## ESF2 – Pre-rRNA-processing protein ESF2, Saccharomyces cerevisiae

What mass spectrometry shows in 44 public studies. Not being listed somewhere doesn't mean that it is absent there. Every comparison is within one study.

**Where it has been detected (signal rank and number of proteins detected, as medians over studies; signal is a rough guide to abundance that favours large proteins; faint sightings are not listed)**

- cultured cells  #1700 of 3700 (39 studies, middle half 1400 to 2000)

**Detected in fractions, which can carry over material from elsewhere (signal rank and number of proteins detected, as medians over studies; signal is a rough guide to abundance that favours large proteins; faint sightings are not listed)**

- cultured cells, chromatin  #650 of 4300 (2 studies, 350 to 950)
- cultured cells, 78,000 g pellet  #670 of 2800 (1 study)
- cultured cells, 24,000 g pellet  #860 of 3400 (1 study)
- cultured cells, crude membranes  #950 of 3500 (1 study)

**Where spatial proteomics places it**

- nucleus  yeast cells

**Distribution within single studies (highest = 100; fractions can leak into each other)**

- fractions of cultured cells: crude membranes 100, whole 78, ER membranes, Rtn1 immunoisolation 48, carbonate-washed membranes 7
- fractions of cultured cells: 78,000 g pellet 100, 24,000 g pellet 91, 12,000 g pellet 69, 6,000 g pellet 51, down to cytosol 24

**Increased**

- 2 h recovery vs YPE growth, wild type — Saccharomyces cerevisiae cells — 1.6× (n=3)

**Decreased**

- tunicamycin (4 h) vs untreated — wild-type Saccharomyces cerevisiae cells grown in SCD medium — 1.6× (n=4)
- Zeocin vs untreated, in wild-type cells — chromatin fraction of alpha-factor G1-arrested Saccharomyces cerevisiae cells — 2.1× (n=3)
- 37 °C for 60 min vs 25 °C, Hsf1-depleted Msn2/4-deleted cells — Saccharomyces cerevisiae cells — 2.2× (n=3)
- 2 ug/ml tunicamycin (3 h) vs untreated — whole-cell homogenate of Saccharomyces cerevisiae (strain SSY122) cells grown in SCD medium — 1.9× (n=3)

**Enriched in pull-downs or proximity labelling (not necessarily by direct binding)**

- Pwp2-GFP pull-down vs GFP alone, both with empty vector — GFP-Trap pull-downs from baker's yeast cells — quantified only in Pwp2 ev (n=4)
- Utp18-GFP pull-down vs GFP alone, both with empty vector — GFP-Trap pull-downs from baker's yeast cells — quantified only in Utp18 ev (n=4)

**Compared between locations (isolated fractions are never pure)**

- Elo3-isolated ER membranes vs whole cell lysate — Saccharomyces cerevisiae cells expressing Elo3 bait grown in SCD complete medium — 38× lower (n=3)
- Rtn1-isolated ER membranes vs whole cell lysate — Saccharomyces cerevisiae cells expressing Rtn1 bait grown in SCD complete medium — 31× lower (n=3)

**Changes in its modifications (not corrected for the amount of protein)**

- S13 and/or S14 phosphorylation (P53743): 8 days of starvation vs exponential growth, both untreated — Saccharomyces cerevisiae cells grown in SD medium — quantified only in day 8 untreated (n=3)
- S47 and/or S51 phosphorylation (P53743): starvation vs exponential growth — Saccharomyces cerevisiae BY4741 cells — 5.6× lower (n=2)
- S7 phosphorylation (P53743): starvation vs exponential growth — Saccharomyces cerevisiae BY4741 cells — 7.8× lower (n=2)